Title: Mad2l1 Mitotic spindle assembly checkpoint protein MAD2A in Mus musculus [Q9Z1B5]

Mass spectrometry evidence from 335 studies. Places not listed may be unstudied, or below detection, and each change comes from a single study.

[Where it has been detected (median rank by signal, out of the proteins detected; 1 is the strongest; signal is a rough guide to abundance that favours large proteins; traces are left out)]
  hepatoma cells	rank 630 of 8600 (1 study)
  oocytes and preimplantation embryos	rank 410 of 2600 (1 study)
  reticulocytes	rank 370 of 2000 (1 study)
  pancreatic cancer organoids	rank 630 of 5100 (1 study)
  MEF cells	rank 660 of 5100 (1 study)
  bone marrow	rank 750 of 6200 (3 studies, 660 to 940)
  T-cell blasts	rank 640 of 4100 (1 study)
  posterior presomitic mesoderm	rank 900 of 7400 (1 study)
  T cells	rank 850 of 6100 (3 studies, 780 to 2200)
  somites	rank 960 of 7500 (1 study)
  anterior presomitic mesoderm	rank 960 of 7500 (1 study)
  mini-oocytes	rank 870 of 6000 (1 study)
  activated T cells	rank 540 of 2300 (1 study)
  neural progenitor cells	rank 560 of 2400 (3 studies, 490 to 1500)
  thymus	rank 1000 of 7800 (3 studies, 990 to 1700)
  embryo	rank 860 of 5400 (2 studies, 650 to 1100)
  MII oocytes	rank 860 of 5200 (3 studies, 550 to 2800)
  head	rank 930 of 5800 (1 study)
  leukemia stem cells	rank 990 of 6100 (2 studies, 840 to 1100)
  neural stem cells	rank 990 of 6000 (2 studies, 830 to 1200)
  neocortex	rank 950 of 5100 (1 study)
  hematopoietic stem cells	rank 950 of 5100 (2 studies, 900 to 1000)
  lung adenocarcinoma cells	rank 1000 of 5500 (1 study)
  femur	rank 1100 of 6200 (1 study)
  forearm bone	rank 1100 of 6400 (1 study)
  neuroblastoma tumor	rank 1200 of 8200 (2 studies, 830 to 1600)
  pelvis	rank 1100 of 6100 (1 study)
  blood progenitor cells	rank 1300 of 8300 (1 study)
  Hepa 1-6 cells	rank 1100 of 6100 (2 studies, 750 to 1500)
  N9 microglia	rank 1200 of 6300 (1 study)
  4-cell embryo	rank 880 of 3600 (2 studies, 720 to 1000)
  calvaria	rank 1000 of 4600 (1 study)
  morula	rank 850 of 3300 (3 studies, 790 to 1000)
  C2C12 cells	rank 1200 of 6100 (2 studies, 1000 to 1300)
  J774A.1 cells	rank 1200 of 5900 (1 study)
  1-cell embryo	rank 690 of 2000 (2 studies, 690 to 700)
  B16-F10 cells	rank 1400 of 7400 (1 study)
  activated splenocytes	rank 1200 of 5000 (1 study)
  cytotoxic T cells	rank 1400 of 6600 (5 studies, 1300 to 2300)
  BV-2 cells	rank 1400 of 7100 (2 studies, 1300 to 1500)
  hematopoietic progenitor cells	rank 1400 of 6600 (1 study)
  embryonic stem cells	rank 1200 of 5000 (24 studies, middle half 910 to 2100)
  Hoxb8 progenitor cells	rank 1200 of 4800 (1 study)
  γδT17 cells	rank 1300 of 6100 (1 study)
  metaphase II oocytes	rank 710 of 1600 (1 study)
  B16 cells	rank 1300 of 5600 (1 study)
  bone marrow stromal cells	rank 510 of 800 (1 study)
  inhibitory forebrain neurons	rank 1100 of 3800 (1 study)
  LLC cells	rank 1300 of 5500 (1 study)
  retinal progenitor cells	rank 1300 of 4700 (1 study)
  ML-1 cells	rank 1600 of 7000 (1 study)
  2-cell embryo	rank 810 of 1800 (2 studies, 740 to 880)
  CD8+ T cells	rank 1500 of 6600 (13 studies, middle half 800 to 2000)
  8-cell embryo	rank 940 of 2400 (3 studies, 920 to 1100)
  spleen	rank 1700 of 7800 (8 studies, middle half 1200 to 2700)
  lymph node T cells	rank 1600 of 7000 (1 study)
  blastocyst	rank 1300 of 4400 (3 studies, 890 to 1700)
  lung tumor	rank 1500 of 5500 (1 study)
  bone marrow inflammatory monocytes	rank 1600 of 6700 (1 study)
  embryonic fibroblasts	rank 1600 of 6400 (21 studies, middle half 1200 to 2000)
  NIH-3T3 cells	rank 1400 of 5300 (6 studies, 550 to 2200)
  CT26 cells	rank 920 of 2100 (1 study)
  pre-B cells	rank 1100 of 3000 (2 studies, 980 to 1200)
  pluripotent stem cells	rank 1700 of 7000 (1 study)
  IMG microglial cells	rank 1800 of 7700 (2 studies)
  pancreatic epithelial cells	rank 1500 of 5400 (1 study)
  E0771 cells	rank 1600 of 6000 (1 study)
  oocytes	rank 1300 of 3600 (5 studies, 350 to 1600)
  Neuro-2a cells	rank 1800 of 7200 (2 studies, 1500 to 2000)
  CD4+ T cells	rank 1800 of 7100 (7 studies, 580 to 3500)
  CLU177 cells	rank 1400 of 4100 (1 study)
  spinal cord neural stem cells	rank 1600 of 5400 (1 study)
  tenocytes	rank 1700 of 6200 (1 study)
  cardiac outflow tract	rank 1700 of 6200 (1 study)
  bone marrow pro/pre-B cells	rank 1400 of 4200 (1 study)
  BMA3.1A7 cells	rank 1700 of 5500 (1 study)
  small intestine	rank 1900 of 6900 (1 study)
  full-grown oocytes	rank 1400 of 3800 (2 studies, 920 to 1900)
  bone marrow neutrophils	rank 1400 of 4000 (3 studies, 1100 to 1700)
  cancer-associated fibroblasts	rank 1700 of 5500 (1 study)
  MH22a cells	rank 1800 of 6300 (1 study)
  pancreatic cancer cells	rank 1900 of 7100 (1 study)
  MPC3 cells	rank 1200 of 2500 (1 study)
  RAW264.7 cells (Mus musculus with Streptococcus suis)	rank 1200 of 2800 (1 study)
  AML cells	rank 1800 of 5600 (1 study)
  Hoxb8-FL cells	rank 1200 of 2600 (1 study)
  MutuDC cells	rank 1900 of 6400 (1 study)
  gastruloids	rank 1700 of 5000 (1 study)
  Ba/F3 cells	rank 1700 of 4900 (3 studies, 1400 to 1800)
  naive CD4+ T cells	rank 1600 of 4500 (1 study)
  preCFU-E bone marrow progenitors	rank 1600 of 4400 (1 study)
  preMegE bone marrow progenitors	rank 1600 of 4200 (1 study)
  spermatogonia	rank 1900 of 5900 (2 studies, 1200 to 2600)
  late 1-cell embryo	rank 1800 of 5200 (2 studies, 550 to 3100)
  immortalized macrophages	rank 1800 of 4900 (1 study)
  intestinal organoids	rank 1800 of 5300 (2 studies, 1600 to 2100)
  colon	rank 2400 of 8800 (3 studies, 2200 to 4900)
  mammary tumor cells	rank 1400 of 2800 (2 studies, 800 to 1900)
  spinal cord macrophages	rank 2400 of 8400 (1 study)
  mIMCD-3 cells	rank 1900 of 5100 (2 studies, 750 to 3000)
  immortalized bone marrow-derived macrophages	rank 1900 of 5100 (3 studies, 1900 to 3300)
  muscle stem cells	rank 2100 of 5900 (2 studies, 920 to 3300)
  RAW264.7 cells	rank 2000 of 5300 (3 studies, 1700 to 3200)
  Th2 cells	rank 2400 of 7200 (2 studies, 2300 to 2400)
  Pfa1 cells	rank 1800 of 4100 (1 study)
  tail tendon	rank 1400 of 2300 (1 study)
  bone marrow-derived macrophages	rank 2200 of 6200 (8 studies, middle half 1800 to 2500)
  Paneth cells	rank 1900 of 4600 (1 study)
  late 2-cell embryo	rank 2100 of 5200 (2 studies, 820 to 3400)
  CGR8 cells	rank 2200 of 6000 (1 study)
  NSC-34 cells	rank 2300 of 6300 (1 study)
  ovary	rank 2500 of 6900 (2 studies, 1500 to 3500)
  LM3 cells	rank 2300 of 5800 (1 study)
  round spermatids	rank 2300 of 6100 (2 studies, 1900 to 2700)
  muscle satellite cells	rank 1600 of 2700 (1 study)
  fibroblasts	rank 2400 of 6400 (2 studies, 1800 to 3000)
  B cells	rank 2300 of 6000 (3 studies, 1400 to 3700)
  natural killer cells	rank 2000 of 4600 (2 studies, 1100 to 3000)
  testis	rank 2500 of 6600 (6 studies, 1700 to 4000)
  kidney medullary cells	rank 2000 of 4200 (1 study)
  blood basophils	rank 1800 of 3700 (1 study)
  AML12 cells	rank 2000 of 4100 (3 studies, 600 to 2100)
  preosteoclasts	rank 2300 of 5600 (1 study)
  primary myoblasts	rank 2200 of 5000 (2 studies, 1900 to 2500)
  Hoxb8-derived neutrophils	rank 2000 of 3900 (1 study)
  lung neutrophils	rank 2000 of 4200 (1 study)
  small cell lung cancer cells	rank 2400 of 5700 (1 study)
  C2C12 myotubes	rank 1900 of 3600 (1 study)
  Paneth cells (Mus musculus with Salmonella enterica)	rank 2100 of 4600 (1 study)
  colon epithelial cells	rank 2500 of 6200 (2 studies, 830 to 4300)
  spermatocytes	rank 2700 of 7000 (1 study)
  microglia	rank 2600 of 6300 (7 studies, 2100 to 4400)
  astrocytes	rank 2600 of 6200 (1 study)
  embryonic cerebral cortex	rank 2600 of 6200 (2 studies, 1800 to 3400)
  intestinal epithelial cells	rank 2800 of 7300 (1 study)
  bEnd.3 cells	rank 2500 of 5300 (2 studies, 1900 to 3000)
  marginal zone B cells	rank 2400 of 4900 (1 study)
  Th17 cells	rank 1900 of 3100 (1 study)
  splenic marginal zone B cells	rank 2400 of 4900 (1 study)
  small intestine epithelium	rank 2200 of 4200 (2 studies, 2000 to 2500)
  ileum	rank 2700 of 6100 (1 study)
  induced regulatory T cells	rank 2100 of 3800 (1 study)
  bone marrow monocytes	rank 2200 of 4100 (1 study)
  MIN6 cells	rank 2600 of 5600 (2 studies, 2000 to 3200)
  granulosa cells	rank 2000 of 3200 (1 study)
  spleen T cells	rank 2000 of 3300 (1 study)
  Pfa1 embryonic fibroblasts	rank 1800 of 2800 (1 study)
  iKras PDAC cells	rank 2500 of 5100 (1 study)
  activated B cells	rank 3200 of 7800 (2 studies, 1200 to 5100)
  brain endothelial cells	rank 2600 of 5200 (2 studies, 1700 to 3500)
  alveolar macrophages	rank 2300 of 4000 (1 study)
  jejunum	rank 2700 of 5400 (3 studies, 2200 to 3700)
  paw skin	rank 3100 of 6900 (2 studies, 2900 to 3300)
  NCU10K cells	rank 2300 of 3600 (1 study)
  nucleus pulposus	rank 2500 of 4300 (1 study)
  naive CD8+ T cells	rank 2500 of 4300 (1 study)
  bone marrow-derived dendritic cells	rank 2200 of 3200 (1 study)
  spleen B cells	rank 3000 of 5900 (2 studies, 2900 to 3000)
  back skin	rank 2300 of 3600 (1 study)
  cortical neurons	rank 3100 of 6200 (2 studies, 2600 to 3500)
  GT1-7 cells	rank 2400 of 3700 (1 study)
  spinal cord stem cell cultures	rank 2800 of 4900 (1 study)
  splenic red pulp macrophages	rank 3300 of 6400 (1 study)
  cortical cultures	rank 2700 of 4200 (1 study)
  sciatic nerve	rank 3500 of 7000 (3 studies, 3100 to 3500)
  forebrain excitatory neurons	rank 2800 of 4700 (1 study)
  lung fibroblasts	rank 3500 of 7100 (1 study)
  activated CD4+ T cells	rank 2900 of 4600 (2 studies, 2600 to 3200)
  embryo head	rank 3600 of 7400 (1 study)
  lung	rank 3400 of 6300 (7 studies, 2300 to 5600)
  skin fibroblasts	rank 3200 of 5400 (1 study)
  thoracic aorta	rank 3900 of 7900 (1 study)
  gastric epithelial cells	rank 2900 of 4400 (1 study)
  pancreas	rank 4000 of 7900 (1 study)
  cortical astrocytes	rank 3600 of 6500 (1 study)
  mast cells	rank 3700 of 6600 (1 study)
  proximal colon	rank 3500 of 5900 (1 study)
  distal colon	rank 3500 of 6000 (1 study)
  blood myeloid cells	rank 3500 of 6000 (1 study)
  retina	rank 4000 of 7700 (1 study)
  kidney glomerulus	rank 4400 of 8800 (1 study)
  large intestine	rank 4100 of 7300 (1 study)
  diaphragm	rank 3800 of 6100 (1 study)
  primary neurons	rank 4700 of 9200 (1 study)
  heart	rank 4100 of 6800 (2 studies, 3700 to 4500)
  glomeruli	rank 4900 of 9700 (1 study)
  liver	rank 4500 of 7600 (10 studies, middle half 4000 to 5100)
  peritoneal macrophages	rank 4200 of 6800 (1 study)
  adipose tissue	rank 4200 of 6500 (1 study)
  kidney	rank 4700 of 7800 (4 studies, 2000 to 6100)
  cultured microglia	rank 4500 of 7000 (1 study)
  visceral adipose tissue	rank 5000 of 8700 (1 study)
  dorsal root ganglion	rank 5100 of 8800 (2 studies, 4000 to 6100)
  cerebellum	rank 4600 of 7000 (2 studies, 4500 to 4800)
  subcutaneous adipose tissue	rank 5200 of 8700 (1 study)
  brown adipose tissue	rank 5000 of 7900 (1 study)
  podocytes	rank 5100 of 7400 (1 study)
  gonadal white adipocytes	rank 5200 of 7600 (1 study)
  forebrain	rank 5300 of 7600 (1 study)
  brain	rank 6000 of 9200 (2 studies, 5400 to 6700)

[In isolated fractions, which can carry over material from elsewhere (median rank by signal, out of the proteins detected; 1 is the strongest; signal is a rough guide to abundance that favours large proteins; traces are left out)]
  hepatic stellate cells, cytosol	rank 550 of 3100 (1 study)
  C2C12 cells, nucleus	rank 790 of 5800 (1 study)
  C2C12 cells, cytoplasm	rank 890 of 6900 (1 study)
  T-cell blasts, T-cell immunological synaptosomes	rank 660 of 3300 (1 study)
  cancer-associated fibroblasts, culture medium	rank 830 of 3400 (1 study)
  bone marrow neutrophils, neutrophil extracellular traps	rank 980 of 4600 (1 study)
  stem cells, chromatin	rank 950 of 4300 (1 study)
  embryonic stem cells, chromatin	rank 1100 of 6100 (2 studies, 990 to 1300)
  liver, nucleus	rank 810 of 2800 (1 study)
  bone marrow neutrophils, neutrophil extracellular traps (Mus musculus with SFTS virus)	rank 1000 of 4200 (1 study)
  mesothelial cells, cytosol	rank 1000 of 4200 (1 study)
  T-cell blasts, exosomes	rank 900 of 3100 (1 study)
  bone marrow, cytoplasm	rank 1500 of 7300 (1 study)
  embryonic stem cells, nuclear extract	rank 1100 of 3800 (1 study)
  pluripotent stem cells, chromatin	rank 1500 of 5600 (1 study)
  small intestinal epithelial cells, cytosol	rank 1400 of 4900 (1 study)
  embryonic stem cells, nucleus	rank 1900 of 6700 (1 study)
  bone marrow, membranes	rank 2400 of 8900 (1 study)

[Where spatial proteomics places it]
  nucleus, including nuclear pore complex	cortical neurons
  nucleus	liver

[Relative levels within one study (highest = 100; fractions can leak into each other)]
  thymus 100, spleen 19
  MII oocytes 100, late 1-cell embryo 97, 4-cell embryo 78, morula 71, down to blastocyst 42
  BV-2 cells 100, microglia 55, cultured microglia 9
  bone marrow 100, spleen 71, large intestine 11, liver 9, down to subcutaneous white adipose tissue 6
  fractions of neural stem cells: cytosol 100, whole 60, nucleus 38
  fractions of 4T1 cells: blebbisomes 100, large extracellular vesicles 53, motile vesicles 50, small extracellular vesicles 39, down to 2800 g pellet 33

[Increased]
  primary B cells from mouse lymph nodes, activated in culture; LPS + IL-4 stimulation vs naive: 2.7-fold (n=3)
  primary B cells from mouse lymph nodes; activated vs naive: 2-fold (n=3)
  CD19+ B cells sorted from lymph nodes of adult C57BL/6 mice; LPS and IL-4 (24 h) vs naive: 1.8-fold (n=3)
  B cells purified from lymph nodes of adult C57BL/6 mice; anti-CD40 (40 h) vs naive: 2.4-fold (n=3)
  B cells purified from lymph nodes of adult C57BL/6 mice; anti-CD40 + IL-4 (40 h) vs naive: 4.4-fold (n=3)
  B cells purified from lymph nodes of adult C57BL/6 mice; anti-IgM (40 h) vs naive: 6.2-fold (n=3)
  B cells purified from lymph nodes of adult C57BL/6 mice; anti-IgM + anti-CD40 (40 h) vs naive: 6.8-fold (n=3); this study has 2 more such comparisons
  blastocysts from C57BL/6J female x PWK/PhJ male mice, cultured in vitro from 8-cell embryos vs full-grown oocytes of C57BL/6J female mice; blastocyst vs full-grown oocyte: 1.9-fold (n=2)
  CD8 T cells from spleen of mice; Ant2 knockout vs wild type: quantified only in Ant2 knockout (n=5)
  CD8+ T cells from wild-type mice; CD3/CD28 stimulation for 48 h vs not stimulated, Foxk1 knockout: 3.2-fold (n=4)
  epiblast-like cells differentiated for 48 h from mouse J1 embryonic stem cells vs naive mouse J1 embryonic stem cells cultured in 2i/LIF; epiblast-like cells (48 h differentiation) vs naive embryonic stem cells, both wild type: 1.7-fold (n=3)
  immortalized mouse macrophages with CRISPR MARCKS knockout; LPS (6 h) vs untreated, in MARCKS knockout cells: 1.7-fold (n=3)
  intestinal epithelial cells isolated from the colon of mice; wild-type Citrobacter rodentium infection vs uninfected: 1.6-fold (n=2)
  liver of mice; CDAHFD vs regular chow: 1.6-fold (n=6)
  liver of mice; 2% cholesterol vs none, both Coasy ASO on CDAHFD: 1.5-fold (n=6)
  liver of male C57BL/6 mice; CCl4 vs olive oil control: 2.4-fold (n=3)
  cytoplasmic fraction of livers from 3-month-old C57BL/6 mice; hepatocyte-specific Atg7 knockout vs control: 4.9-fold
  cytoplasmic fraction of livers from 3-month-old C57BL/6 mice; hepatocyte Atg7 knockout with p62 S351A vs control: 2.8-fold
  naive CD4+ T cells purified from spleens of mice; 24 h activation with anti-CD3/CD28 vs resting, young mice: 2.9-fold (n=3)
  oocytes isolated from mouse ovaries; postnatal day 5 vs day 2: 1.6-fold (n=6)
  sciatic nerve of 4-week-old female mice; spared nerve injury vs sham surgery, 14 days after: 1.6-fold (n=5)
  sciatic nerve of 4-week-old male mice; spared nerve injury vs sham surgery, 14 days after: 1.6-fold (n=6)
  sorted male germ cells from mouse testis; zygotene vs leptotene spermatocytes: 1.7-fold (n=3)
  flow-sorted splenic CD4+ T cells from Plasmodium chabaudi-infected mice at day 6 of infection; activated (CD11a-positive) vs control (CD11a-negative) CD4+ T cells, in wild-type mice: 2.7-fold (n=3)
  flow-sorted splenic CD4+ T cells from Plasmodium chabaudi-infected mice at day 6 of infection; activated (CD11a-positive) vs control (CD11a-negative) CD4+ T cells, in P2rx7 knockout mice: 2.9-fold (n=3)

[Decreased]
  secreted proteins in concentrated culture supernatant of mouse 9091 pancreatic cancer cells; trametinib plus nintedanib (3 days) vs untreated: 2.4-fold (n=3)
  secreted proteins in concentrated culture supernatant of mouse 9091 pancreatic cancer cells; trametinib plus nintedanib (7 days) vs untreated: quantified only in 9091 control (n=3)
  splenic follicular B cells from mice, sorted and activated in culture with anti-IgM and IL-4 for 24 h; Myc knockout vs control: 2.3-fold (n=3)
  primary B cells from mouse lymph nodes, activated in culture; rapamycin vs no rapamycin, both with anti-IgM + anti-CD40 + IL-4: 2.2-fold (n=3)
  single pre-implantation mouse embryos; mTOR inhibitor (2 days) vs normal E4.5: 1.6-fold (n=5)
  single pre-implantation mouse embryos; mTOR inhibitor (5 days) vs normal E4.5: 2-fold (n=4)
  membrane fraction of bone marrow cells from INR leukemic mice co-cultured with bone marrow endothelial cells; Compound 27 Elovl1 inhibitor (7 days) vs vehicle: 1.5-fold (n=3)
  brain of C57BL/6J mice; 4 weeks vs 1 week of age: 2.3-fold (n=9)
  primary CD4+ T cells from mice transduced with an empty vector; CD3/CD28 activation for 24 h vs non-stimulated, empty vector: 1.6-fold (n=4)
  primary CD4+ T cells from mice transduced with an empty vector; CD3/CD28 activation for 48 h vs non-stimulated, empty vector: 2.4-fold (n=4)
  mouse E14Tg2a embryonic stem cells; serum/LIF steady state vs 2iL ground state: 1.5-fold (n=3)
  mouse EPP2 pancreatic cancer cells with doxycycline-induced Cas9; Ctu1 knockout vs control, both with 50 nM rapamycin: 1.5-fold (n=5)
  mouse EPP2 pancreatic cancer cells with doxycycline-induced Cas9; Elp3 knockout vs control, both with 50 nM rapamycin: 1.5-fold (n=5)
  neutrophils differentiated from mouse Hoxb8 cells for 4 days vs mouse Hoxb8 cell-derived progenitors, before differentiation; day 4 neutrophils vs day 0 progenitors, control cells: 1.7-fold (n=3)
  mini-gut organoids grown from mouse Lgr5+ intestinal stem cells in Matrigel; differentiated enterocyte-like state (Wnt inhibition with IWP-2) vs crypt-like state (Wnt stimulation with CHIR99021): 2.6-fold (n=3)
  mini-gut organoids grown in Matrigel from mouse Lgr5+ intestinal stem cells; differentiated (Wnt inhibition, IWP-2) vs crypt-like (Wnt stimulation, CHIR99021): 2.6-fold (n=3)
  J774.2 mouse macrophage cells; Mycobacterium tuberculosis infection (MOI 5, 24 h) vs uninfected: 1.5-fold (n=3)
  kidney of C57BL/6J mice; 4 weeks vs 1 week of age: 3.1-fold (n=10)
  whole lenses of postnatal day 1 C57BL/6J mice vs whole lenses of embryonic day 15.5 C57BL/6J mice; postnatal day 1 vs embryonic day 15.5, wild type: 2.1-fold (n=3)
  liver of male C57BL/6 mice; NPLC0393 vs no NPLC0393, both with CCl4: 1.9-fold (n=3)
  cytoplasmic fraction of livers from 3-month-old C57BL/6 mice; p62 T352A knock-in vs p62 wild type, both with hepatocyte Atg7 knockout: 3.7-fold
  cultured primary mouse mast cells; IL-4 vs untreated: 1.7-fold (n=4)
  cultured primary mouse mast cells; IgE and IL-4 vs untreated: 1.6-fold (n=4)
  mouse embryonic fibroblast (MEF) cells; osmotic stress (sucrose 450 mosm/L, 24 h) vs control medium, both mock transfected: 1.5-fold (n=5)
  neocortex lysate of CD-1 mice; E15.5 vs E14: 3.6-fold (n=3)
  mouse NIH/3T3 fibroblasts; cycloheximide vs control: 1.6-fold (n=4)
  primary myoblasts isolated from mouse gastrocnemius muscle and expanded in culture; ERK inhibitor (24 h) vs DMSO: 2.8-fold (n=3)
  RAW264.7-Dox-Cas9 mouse macrophage cells with Cas9 induced by doxycycline; LPS vs untreated, in ROSA control knockout cells: 1.7-fold (n=3)
  small intestinal crypts of young mice; dietary restriction vs ad libitum feeding: 1.8-fold (n=4)
  spleen of C57BL/6J mice; 4 weeks vs 1 week of age: 2-fold (n=10)
  spleen of C57BL/6J mice; 8 weeks vs 4 weeks of age: 1.7-fold (n=10)
  splenic B cells from adult C57BL/6J mice; fluvastatin pre-treatment vs none, both LPS + IL-4 in cholesterol-free medium: 1.8-fold (n=4)

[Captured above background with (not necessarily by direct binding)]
  Strep-Tactin pull-downs from short-term expanded primary CD4+ T cells of mice; CD5-OST pull-down vs wild-type control pull-down, anti-CD3 and anti-CD4 stimulation for 30 s: 4.7-fold (n=3)
  anti-FLAG pull-downs from Atg7 knockout mouse embryonic fibroblasts; ATG7(2) pull-down vs empty vector pull-down: 4.8-fold (n=3)
  immunoprecipitations from nuclear extracts of mouse E14 embryonic stem cells; anti-JARID2 IP vs IgG control IP: quantified only in JARID2 WT (n=3)

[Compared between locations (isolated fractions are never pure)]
  Mus musculus; dorsal spinal cord vs dorsal root ganglia: quantified only in DRG (n=6)
  mouse neural stem cells; nucleus vs cytosol: 2.7-fold lower (n=4)
  Mus musculus; pDC vs cDC1: 2.4-fold lower (n=4)
  Mus musculus; pDC vs cDC2: 2.1-fold lower (n=4)
  Mus musculus; thymus vs spleen: 3.9-fold higher (n=3)